**SDH5 – Succinate dehydrogenase subunit 5, mitochondrial in Oryza sativa**

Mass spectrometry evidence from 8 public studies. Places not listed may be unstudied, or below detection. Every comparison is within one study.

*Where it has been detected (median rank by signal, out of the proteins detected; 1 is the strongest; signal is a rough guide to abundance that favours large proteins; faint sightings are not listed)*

* leaf [no. 1300 of 6800 (6 studies, 340 to 4400)]
* seedling [no. 1100 of 4200 (1 study)]
* seed [no. 1500 of 6000 (1 study)]
* shoot (Oryza sativa with Rhizoctonia solani) [no. 1400 of 4300 (1 study)]
* shoot [no. 1400 of 4300 (1 study)]
* leaf (Oryza sativa with Magnaporthe oryzae) [no. 1000 of 1600 (1 study)]